**MGST2, Microsomal glutathione S-transferase 2 in Sus scrofa [A0A0K1TQQ0]**

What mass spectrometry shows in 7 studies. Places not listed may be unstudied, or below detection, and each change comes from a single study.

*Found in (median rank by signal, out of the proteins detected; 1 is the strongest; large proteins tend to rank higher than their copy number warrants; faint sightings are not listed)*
  pancreas [rank 290 of 6500 (2 studies, 260 to 320)]
  liver [rank 390 of 5600 (1 study)]
  duodenum [rank 550 of 3500 (1 study)]
  jejunum [rank 830 of 3500 (1 study)]
  stomach pylorus [rank 830 of 3000 (1 study)]
  cecum [rank 950 of 3500 (1 study)]
  pancreatic ductal organoids [rank 1600 of 8300 (1 study)]
  distal colon [rank 1200 of 3200 (1 study)]
  stomach fundus [rank 1200 of 2400 (1 study)]
  ileum [rank 1500 of 3300 (1 study)]
  anterior pituitary cells [rank 3500 of 6400 (1 study)]

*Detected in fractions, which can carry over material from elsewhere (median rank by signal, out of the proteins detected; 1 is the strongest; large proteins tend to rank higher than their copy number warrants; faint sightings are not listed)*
  gastric parietal cells, stimulation-associated vesicles [rank 660 of 2400 (1 study)]